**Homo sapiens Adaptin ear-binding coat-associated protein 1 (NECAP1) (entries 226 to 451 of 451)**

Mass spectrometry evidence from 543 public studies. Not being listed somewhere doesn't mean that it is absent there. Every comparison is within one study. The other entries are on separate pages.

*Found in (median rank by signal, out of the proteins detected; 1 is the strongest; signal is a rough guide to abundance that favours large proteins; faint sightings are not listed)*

* pericytes (Homo sapiens with Severe acute respiratory syndrome coronavirus 2) | no. 3600 of 6500 (1 study)
* synovial membrane | no. 3700 of 7000 (1 study)
* induced pluripotent stem cells | no. 3900 of 7800 (9 studies, middle half 2400 to 4200)
* HT-29 cells | no. 4100 of 8300 (4 studies, 3600 to 4900)
* pericytes (Homo sapiens with Human immunodeficiency virus 1 with Severe acute respiratory syndrome coronavirus 2) | no. 3600 of 6500 (1 study)
* A549-ACE2 cells (Homo sapiens with Severe acute respiratory syndrome coronavirus 2) | no. 3200 of 5200 (1 study)
* ovarian tumor | no. 4100 of 8100 (2 studies, 3300 to 4800)
* MOLM-13 cells | no. 3700 of 6600 (2 studies, 2200 to 5100)
* urinary bladder | no. 3100 of 4600 (1 study)
* cardiac organoids | no. 3700 of 6600 (1 study)
* nasal epithelium ALI culture (Homo sapiens with Severe acute respiratory syndrome coronavirus 2) | no. 3000 of 4300 (1 study)
* VCaP cells | no. 3600 of 6300 (2 studies, 2400 to 4800)
* skull | no. 3300 of 5100 (1 study)
* MFM223 and MDA-MB-231 cells | no. 3800 of 6900 (1 study)
* SW1990 cells | no. 3800 of 7000 (1 study)
* T-REx-293 cells | no. 3800 of 7100 (2 studies, 3300 to 4400)
* RC-K8 cells | no. 4000 of 7800 (1 study)
* HCT-15 cells | no. 3400 of 5400 (1 study)
* A549-ACE2 cells | no. 3300 of 5100 (1 study)
* testis | no. 3500 of 5700 (1 study)
* BT-20 cells | no. 4100 of 8100 (1 study)
* EGI-1 cells | no. 3500 of 5800 (1 study)
* K562 cells | no. 3900 of 7000 (14 studies, middle half 3400 to 4300)
* NCI-H292 cells | no. 3600 of 6000 (1 study)
* colon organoids | no. 4000 of 7500 (1 study)
* THP-1 cells | no. 3300 of 4900 (2 studies, 2400 to 4100)
* foreskin fibroblasts | no. 4000 of 7200 (1 study)
* microglia | no. 4000 of 7200 (1 study)
* PEO1 cells | no. 3700 of 6300 (1 study)
* breast tumor | no. 3600 of 5800 (2 studies, 3000 to 4200)
* SaOS-2 cells | no. 3900 of 7000 (1 study)
* bone marrow plasma cells | no. 3600 of 5900 (1 study)
* myocardium | no. 3700 of 6000 (1 study)
* KURAMOCHI cells | no. 3400 of 5100 (1 study)
* LS180 cells | no. 4900 of 11000 (1 study)
* Caco-2 cells (Homo sapiens with Severe acute respiratory syndrome coronavirus 2) | no. 3700 of 6300 (2 studies, 3600 to 3900)
* Calu-3 cells (Homo sapiens with Severe acute respiratory syndrome coronavirus 2) | no. 4100 of 7500 (2 studies, 3800 to 4400)
* fibroblasts | no. 3700 of 6000 (2 studies, 2400 to 4900)
* exocrine pancreas parenchyma | no. 3600 of 5900 (1 study)
* 1321N1 cells | no. 4900 of 11000 (1 study)
* leukemic stem/progenitor cells | no. 4200 of 7800 (1 study)
* A431 cells | no. 4200 of 7900 (1 study)
* iPSC-derived retinal pigment epithelium | no. 4200 of 7600 (1 study)
* GP2d cells | no. 3800 of 6200 (1 study)
* cultured adipocytes | no. 3700 of 6000 (1 study)
* iPSC-derived neural cells | no. 4400 of 8300 (1 study)
* HepG2 cells | no. 4200 of 7500 (12 studies, middle half 3500 to 4400)
* pelvis | no. 3600 of 5400 (1 study)
* HPAC cells | no. 3800 of 6100 (1 study)
* PSN1 cells | no. 4600 of 8900 (1 study)
* transplanted colon organoids | no. 4000 of 6700 (1 study)
* mobilized peripheral blood CD34+ cells | no. 4500 of 8300 (1 study)
* cancer cell lines | no. 4100 of 6900 (2 studies, 3700 to 4500)
* vertebra | no. 3700 of 5700 (1 study)
* Calu-3 cells | no. 4300 of 7400 (2 studies, 3800 to 4800)
* T-ALL cells | no. 4400 of 7500 (1 study)
* pericytes | no. 4100 of 6500 (1 study)
* cancer-associated fibroblasts | no. 4100 of 6700 (2 studies, 4000 to 4300)
* GSC456 glioblastoma stem cells | no. 4200 of 7000 (1 study)
* luminal progenitor cells | no. 3900 of 5800 (1 study)
* SK-MEL-28 cells | no. 5300 of 11000 (1 study)
* NCI-H660 cells | no. 4900 of 9500 (1 study)
* THP-1 macrophages | no. 3800 of 5600 (1 study)
* MEG-01 cells | no. 4400 of 7300 (2 studies, 4000 to 4700)
* SW620 cells | no. 4200 of 6800 (3 studies, 4000 to 4400)
* liver spheroids | no. 3900 of 5900 (1 study)
* HFFF-TERT fibroblasts (Homo sapiens with human cytomegalovirus) | no. 4400 of 7300 (1 study)
* mesenchymal stem cells | no. 4400 of 7500 (1 study)
* thoracic aorta | no. 4200 of 6800 (1 study)
* embryonic stem cells | no. 4600 of 8100 (4 studies, 1700 to 5800)
* NCI-H1568 cells | no. 4400 of 7200 (1 study)
* kidney cortex | no. 4100 of 6200 (1 study)
* embryoid bodies | no. 4400 of 7200 (1 study)
* granulosa cells | no. 4000 of 5700 (1 study)
* A-498 cells | no. 4500 of 7400 (1 study)
* bone marrow mesenchymal stem cells | no. 4400 of 7100 (1 study)
* glioma stem cells | no. 4900 of 8500 (2 studies, 3900 to 5800)
* AML cells | no. 4300 of 6600 (1 study)
* enteroids | no. 4200 of 6300 (1 study)
* NCI-H1975 cells | no. 4800 of 7900 (1 study)
* KM12 cells | no. 4400 of 6700 (1 study)
* SU.86.86 cells | no. 4800 of 7900 (1 study)
* fibroblasts (Homo sapiens with human cytomegalovirus) | no. 4400 of 6600 (1 study)
* liver metastasis | no. 4600 of 7000 (1 study)
* OCI-Ly1 cells | no. 4900 of 7900 (1 study)
* retinal pigment epithelium | no. 4700 of 7100 (1 study)
* MAST109 cells | no. 5200 of 8700 (1 study)
* 293T cells (Homo sapiens with Severe acute respiratory syndrome coronavirus 2) | no. 4900 of 7600 (1 study)
* KYSE-270 cells | no. 5100 of 8300 (1 study)
* cultured breast cell line | no. 4700 of 6900 (1 study)
* Huh7 cells (Homo sapiens with MERS coronavirus) | no. 4700 of 6900 (1 study)
* metastatic pancreatic ductal adenocarcinoma tumor | no. 4700 of 7000 (1 study)
* LM2 cells | no. 4900 of 7400 (1 study)
* gastric cancer cell lines | no. 4900 of 7500 (1 study)
* OECM-1 cells | no. 4700 of 6700 (1 study)
* giant cell tumor of bone cells | no. 4800 of 7000 (1 study)
* NCI-H929 cells | no. 5300 of 8500 (1 study)
* fibroblasts (Homo sapiens with Murine respirovirus) | no. 4900 of 7300 (1 study)
* KCNR cells | no. 5400 of 8700 (1 study)
* osteosarcoma cells | no. 4900 of 7100 (1 study)
* osteoblasts | no. 4900 of 7100 (1 study)
* U937 cells | no. 5000 of 7300 (1 study)
* Mast97 cells | no. 5700 of 8700 (1 study)
* kidney tubular epithelial cells | no. 5900 of 9200 (1 study)
* NALM-6 cells | no. 5600 of 8100 (1 study)
* JJN-3 cells | no. 5700 of 8400 (1 study)
* D283 Med cells | no. 6600 of 9600 (1 study)

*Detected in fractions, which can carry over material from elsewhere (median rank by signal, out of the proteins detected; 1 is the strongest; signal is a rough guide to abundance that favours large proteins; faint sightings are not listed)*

* hippocampus, extracellular vesicles | no. 140 of 870 (1 study)
* angular gyrus, Sarkosyl-soluble fraction | no. 460 of 4000 (1 study)
* caudate nucleus, extracellular vesicles | no. 250 of 840 (1 study)
* iPSC-derived motor neurons, synaptosomes | no. 650 of 3300 (1 study)
* angular gyrus, sarkosyl-insoluble fraction | no. 1200 of 7500 (1 study)
* hippocampus, RIPA buffer extract | no. 940 of 4200 (1 study)
* retina, RIPA buffer extract | no. 1100 of 4600 (1 study)
* hippocampus, lysis buffer extract | no. 1200 of 4300 (1 study)
* cerebral cortex, synaptoneurosomes | no. 1600 of 5400 (1 study)

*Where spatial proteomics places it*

* plasma membrane | HEK293 cells
* cytosol | SGBS preadipocytes
* nucleus | CFBE41o- cells

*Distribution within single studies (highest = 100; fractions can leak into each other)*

* HCC1419 cells 100, BT-20 cells 84, MCF7 cells 84, HCC38 cells 69, down to MDA-MB-157 cells 43
* HCC1937 cells 100, SUM185PE cells 86, MDA-MB-231 cells 73, MDA-MB-453 cells 68, down to HCC2157 cells 55
* RKO cells 100, HT-29 cells 46, induced pluripotent stem cells 35
* foreskin fibroblasts 100, embryonic stem cells 55, embryoid bodies 53
* foreskin fibroblasts 100, embryonic stem cells 53, embryoid bodies 53
* SK-MEL-1 cells 100, SK-MEL-3 cells 61, A375 cells 60, SH-4 cells 52, down to RPMI-7951 cells 28
* TT cells 100, COR-L24 cells 49, SU.86.86 cells 19, KYSE-270 cells 13
* HEK293T cells 100, SK-N-AS cells 87, CAL-33 cells 62, Jurkat cells 21
* HLE cells 100, HLF cells 99, HuH-6 cells 97, PH5CH hepatocytes 63, down to HuH-1 cells 12
* LPS141 cells 100, BLM cells 64, NCI-H2030 cells 59, SK-MEL-2 cells 50, down to Jurkat cells 11
* HLE cells 100, HLF cells 99, Huh-6 cells 97, PH5CH-LTm cells 72, down to HuH-1 cells 12
* NCI-H23 cells culture medium 100, NCI-H1437 cells culture medium 44, NCI-H1975 cells culture medium 40
* CaOV3 cells 100, JHOC-5 cells 98, ES-2 cells 89, A2780 cells 65, down to OVSAHO cells 23
* MOLM-16 cells 100, K562 cells 84, NOMO-1 cells 49

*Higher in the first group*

* 22Rv1 prostate cancer cells vs benign RWPE-1 cells, both in MEM — human 22Rv1 prostate cancer cells vs human RWPE-1 benign prostate epithelial cells — 2.5x (n=3)
* SARS-CoV-2 infection vs mock — primary human brain astrocytes cultured from healthy cortical tissue — 1.3x (n=3)
* EBV infection (2 days) vs uninfected — primary B cells isolated from human peripheral blood and cultured — 1.6x (n=3)
* CHIR99021 vs untreated — concentrated conditioned medium of human bone marrow-derived multipotent stromal cells cultured in serum-free medium — 1.7x (n=4)
* CHIR99021 plus IFN-gamma vs untreated — concentrated conditioned medium of human bone marrow-derived multipotent stromal cells cultured in serum-free medium — 1.6x (n=4)
* SARS-CoV-2 infection (24 h) vs mock — human Calu-3 cells — 1.4x (n=3)
* neurons vs neural progenitor cells — cortical neurons differentiated from human induced pluripotent stem cells vs neural progenitor cells differentiated from human induced pluripotent stem cells — 3x (n=6)
* cortical organoids (IDMA medium) vs undifferentiated iPSCs — 10-week cortical organoids differentiated from human induced pluripotent stem cells vs human induced pluripotent stem cells (UCLiOO017-A-1 line) — 5x (n=3)
* cortical organoids (BrainPhys medium) vs undifferentiated iPSCs — 10-week cortical organoids differentiated from human induced pluripotent stem cells vs human induced pluripotent stem cells (UCLiOO017-A-1 line) — 4x (n=3)
* 14 days of differentiation (PBS) vs undifferentiated — human neural stem cells differentiated in culture for 14 days vs human neural stem cells in culture — 2.2x (n=3)
* orthochromatic stage vs polychromatophilic stage — FACS-sorted erythroid cells from in vitro differentiation of human CD34+ hematopoietic stem and progenitor cells — 1.5x (n=4)
* doxycycline-induced EWSR1-ERG knockdown vs untreated — human EW-3 Ewing sarcoma cells with doxycycline-inducible EWSR1-ERG shRNA — 1.6x (n=3)
* 5 µM FRB56 vs untreated — patient-derived GNS166 glioma stem cells cultured as adherent neural stem cell cultures — 1.5x (n=4)
* gefitinib-resistant HCC827/GR vs parental HCC827 — human HCC827 lung adenocarcinoma cells — 1.5x (n=3)
* BRG1 knockout after 8 months vs early time point — human HCT116 colorectal cancer cells — 1.7x (n=2)
* Inflachromene (5 days) vs untreated — proliferative early-passage human IMR90 lung fibroblasts — 1.6x (n=3)
* Ngn2-induced neurons (18 days) vs hiPSCs — human hiPSC-derived Ngn2-induced neurons vs human hiPSCs — 7.8x (n=2)
* day 1 vs day 0 of neuronal differentiation — H9 human embryonic stem cells differentiating into induced neurons by NGN2 induction — 1.4x (n=2)
* day 2 vs day 0 of neuronal differentiation — H9 human embryonic stem cells differentiating into induced neurons by NGN2 induction — 1.7x (n=2)
* day 4 vs day 0 of neuronal differentiation — H9 human embryonic stem cells differentiating into induced neurons by NGN2 induction — 1.8x (n=2)
* day 6 vs day 0 of neuronal differentiation — H9 human embryonic stem cells differentiating into induced neurons by NGN2 induction — 1.7x (n=2); this study has 3 more such comparisons
* 9 days of differentiation vs undifferentiated iPSCs — human iPSC-derived NGN2-induced glial-free excitatory neurons (igNeurons) differentiated from iPSCs — 6.2x (n=3)
* day 40 neurons vs undifferentiated iPSCs — human iPSC-derived NGN2-induced glial-free excitatory neurons (igNeurons) differentiated from iPSCs — 11x (n=3)
* day 7 of neuronal induction vs undifferentiated iPSCs — human iPSC-derived cells carrying doxycycline-inducible NGN2, cultured feeder-free — 4.6x (n=3)
* day 14 of neuronal induction vs undifferentiated iPSCs — human iPSC-derived cells carrying doxycycline-inducible NGN2, cultured feeder-free — 4.7x (n=3)
* day 3 of neuronal differentiation vs undifferentiated iPSCs — human KOLF2.1J iPSCs differentiated into neurons in culture — 1.8x (n=5)
* day 7 of neuronal differentiation vs undifferentiated iPSCs — human KOLF2.1J iPSCs differentiated into neurons in culture — 3.5x (n=5)
* day 10 of neuronal differentiation vs undifferentiated iPSCs — human KOLF2.1J iPSCs differentiated into neurons in culture — 6.3x (n=5)
* day 14 of neuronal differentiation vs undifferentiated iPSCs — human KOLF2.1J iPSCs differentiated into neurons in culture — 7.8x (n=5); this study has 2 more such comparisons
* day 3 vs day 0 of doxycycline-induced NGN3 differentiation — human NGN3-inducible iPSC-derived neurons (NGN3m line) differentiated in culture — 1.8x (n=3)
* day 5 vs day 0 of doxycycline-induced NGN3 differentiation — human NGN3-inducible iPSC-derived neurons (NGN3m line) differentiated in culture — 1.7x (n=3)
* erdafitinib-resistant vs parental — human JMSU1 bladder cancer cells — 1.6x (n=3)
* 10-fold excess cysteine vs complete medium (24 h) — human K562 cells — 1.9x (n=4)
* LNCaP prostate cancer cells vs benign RWPE-1 cells, both in MEM — human LNCaP prostate cancer cells vs human RWPE-1 benign prostate epithelial cells — 2.9x (n=3)
* day 15 of differentiation vs day 0, wild type — human LUHMES cells differentiated towards neurons in culture — 5.5x (n=3)
* FGF2 (24 h) vs control — human MCF-7 breast cancer cells — 1.7x (n=3)
* FGF4 (24 h) vs control — human MCF-7 breast cancer cells — 1.6x (n=3)
* day 59 duct-like organoids vs day 13 pancreatic progenitors — pancreatic cells differentiated in vitro from human embryonic stem cell line HUES8 — 1.3x (n=3)
* day 18 vs day 0 of neuronal induction, 2D culture — human ReNcell neural stem cells differentiated into neurons — 1.3x (n=2)
* differentiated vs undifferentiated, wild type — human SH-SY5Y neuroblastoma cells — 2.1x (n=3)
* retinoic acid in 3% FBS for 6 days vs undifferentiated — human SH-SY5Y neuroblastoma cells — 1.5x (n=3)
* retinoic acid then retinoic acid plus TPA in 3% FBS for 6 days vs undifferentiated — human SH-SY5Y neuroblastoma cells — 1.6x (n=3)
* day 60 vs day 40 — intact dorsal forebrain-enriched telencephalic organoids grown from human H9 embryonic stem cells — 1.5x (n=3)
* early-onset Alzheimer's disease vs age-matched cognitively unimpaired younger controls — post-mortem middle temporal lobe grey matter from human donors — 1.7x (n=11)
* DON vs untreated — human U1 promonocytic cells latently infected with HIV-1 — 1.3x (n=3)
* DON plus prostratin vs untreated — human U1 promonocytic cells latently infected with HIV-1 — 1.5x (n=3)

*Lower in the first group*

* triple-negative breast tumor vs matched adjacent non-tumor tissue — surgically resected breast tissue from patients with triple-negative breast cancer — 1.5x (n=9)
* 40 µM berberine vs DMSO control — human HCT116 colon cancer cells — quantified only in control (n=3, technical repeats)
* Torin2 (24 h) vs DMSO — human HMC3 microglial cells — 1.6x (n=3)
* HSV-1 (MOI 0.1, 5 days) vs mock infection — human iPSC-derived (KOLF2.1J) neurons differentiated for 21 days — 1.7x (n=3)
* HSV-1 (MOI 1, 5 days) vs mock infection — human iPSC-derived (KOLF2.1J) neurons differentiated for 21 days — 2x (n=3)
* day 7 of differentiation vs day 0 iPSCs — human Ff-I01 iPSCs differentiated into hepatocyte-like cells in 2D culture — 3x (n=3)
* day 9 of differentiation vs day 0 iPSCs — human Ff-I01 iPSCs differentiated into hepatocyte-like cells in 2D culture — 4.2x (n=3)
* day 11 of differentiation vs day 0 iPSCs — human Ff-I01 iPSCs differentiated into hepatocyte-like cells in 2D culture — 3.3x (n=3)
* day 13 of differentiation vs day 0 iPSCs — human Ff-I01 iPSCs differentiated into hepatocyte-like cells in 2D culture — 2.6x (n=3)
* day 17 of differentiation vs day 0 iPSCs — human Ff-I01 iPSCs differentiated into hepatocyte-like cells in 2D culture — 4.1x (n=2)
* PUM2 siRNA vs non-targeting siRNA — human KGN granulosa tumor cells — 1.7x (n=3)
* hepatocellular carcinoma tumor vs adjacent non-tumor tissue — liver tissue from patients with hepatocellular carcinoma — 1.7x (n=124)
* TGF-β1 (10 days) vs untreated — human MCF10A cells — 1.9x (n=2)
* dexamethasone plus spironolactone 10 µM vs solvent control — human MM1.S multiple myeloma cells — 1.8x (n=4)
* day 10 vs day 1 of differentiation, with IGF1 — primary human myotubes differentiated in culture from skeletal muscle myoblasts in serum-free medium — 1.8x (n=4)
* day 120 vs day 40 in hSYN1::dTomato+ neurons — hSYN1::dTomato-positive cells FACS-sorted from telencephalic organoids grown from human H9 dual reporter stem cells — 1.7x (n=3)
* BCL2 inhibitor (72 h) vs DMSO — human high-grade serous ovarian cancer cells — quantified only in DMSO (n=3)
* 500 nM brequinar (7 days) vs DMSO — human PaTu-8902 pancreatic cancer cells — 1.6x (n=3)
* 5 uM brequinar (7 days) vs DMSO — human PaTu-8902 pancreatic cancer cells — 1.6x (n=3)
* SW620 vs SW480 cells — human SW620 colorectal adenocarcinoma cells vs human SW480 colorectal adenocarcinoma cells — 1.5x (n=3)
* GPX1 shRNA knockdown vs non-targeting control shRNA — human T-5H-FC#1 myxoid liposarcoma model cells transduced with lentiviral shRNA, grown as adherent monolayer cultures — 1.8x (n=3)
* temozolomide for 6 days vs untreated — human U251 glioblastoma cells under continuous temozolomide treatment — 1.6x (n=5)

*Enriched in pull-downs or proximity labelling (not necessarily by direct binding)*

* ATP5MG-tFT pull-down vs ILE-Deg-tFT pull-down — GFP-Trap pull-downs from human HEK293 Flp-In T-REx cells — 6.2x (n=4)
* ATP5MG-tFT pull-down vs pull-down from cells without fusion protein — GFP-Trap pull-downs from human HEK293 Flp-In T-REx cells — 5.8x (n=4)
* GFP-VPS4a pull-down vs GFP control pull-down — anti-GFP pull-downs from human U2OS cells — quantified only in VPS4a bait (n=3)
* TurboID-Δ40p53α pull-down vs TurboID alone — streptavidin pull-downs from human U2OS Flp-In T-REx cells expressing TurboID fusions, induced with tetracycline for 24 h — quantified only in Δ40p53α (n=3)
* MCL1 pull-down vs control IgG, in control siRNA cells — immunoprecipitates from human U2OS cells — 2.8x (n=3)

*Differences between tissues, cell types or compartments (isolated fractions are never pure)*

* density fraction 4 (endo-lysosomal-enriched EVs) vs fraction 1 (plasma membrane-enriched EVs) — extracellular vesicles isolated by density gradient from postmortem brain tissue of individuals with Alzheimer's disease — 1.6x higher (n=8)
* nucleus vs cytosol, resting cells — Homo sapiens CD4+ T cells — 4.4x lower (n=3)
* membrane/organelle fraction vs cytosol, resting cells — Homo sapiens CD4+ T cells — 2.7x lower (n=3)
* isolated cerebral vessels vs bulk cortical tissue — cortical brain tissue of healthy adult humans — 9.6x lower (n=4)
* foreskin fibroblasts vs H9 embryonic stem cells — Homo sapiens — 1.8x higher (n=3)
* foreskin fibroblasts vs HS980 embryonic stem cells — Homo sapiens — 1.9x higher (n=3)
* nuclear fraction vs cytoplasmic fraction — Homo sapiens HEK293F cells — 3.5x lower (n=4)
* microsomes vs cell lysate — human HEK293T cells expressing cleavable epitope-tagged REEP5 — 1.6x lower (n=3)
* neurites vs somata, wild-type ZNF804A — Homo sapiens iPSC-derived cortical neurons — 1.9x higher (n=5)
* KURAMOCHI vs CAOV3 cells — Homo sapiens — 2.7x lower (n=6)
* hSYN1::dTomato+ neurons vs SOX2::EGFP+ progenitors at day 40 — Homo sapiens — 4x higher (n=3)
* hSYN1::dTomato+ neurons vs SOX2::EGFP+ progenitors at day 60 — Homo sapiens — 2.6x higher (n=3)
* hSYN1::dTomato+ neurons vs SOX2::EGFP+ progenitors at day 90 — Homo sapiens — 2x higher (n=3)
* hSYN1::dTomato+ neurons vs SOX2::EGFP+ progenitors at day 120 — Homo sapiens — 1.5x higher (n=3)
* PC3 vs 22RV1 cells, both vehicle controls in full medium — Homo sapiens — 2.1x lower (n=2)
* RKO cells vs iPSCs — Homo sapiens — 2.9x higher (n=3)
* whole adipose tissue vs stromal vascular fraction — Homo sapiens — 2.3x higher (n=7)

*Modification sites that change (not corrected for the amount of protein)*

* S140 phosphorylation (Q8NC96): copanlisib plus subasumstat (24 h) vs vehicle control (24 h) — human pancreatic ductal adenocarcinoma cells — 2.8x lower (n=3)
* T211 phosphorylation (Q8NC96): HBSS starvation (1 h) vs fed DMEM — human A549 cells — 1.7x higher (n=6)
* T211 phosphorylation (Q8NC96): 10% serum (10 min) vs untreated — human cardiac myocytes (HCM) in culture — 1.7x lower (n=4)